**GLYMA_14G081700 – Succinate dehydrogenase subunit 5, mitochondrial in Glycine max**

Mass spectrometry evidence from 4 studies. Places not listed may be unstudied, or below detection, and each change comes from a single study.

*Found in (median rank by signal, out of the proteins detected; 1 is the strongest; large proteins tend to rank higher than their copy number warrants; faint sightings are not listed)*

* radicle: rank 780 of 3100 (1 study)
* leaf: rank 1400 of 7200 (1 study)
* root: rank 1600 of 5500 (1 study)
* tofu: rank 890 of 1300 (1 study)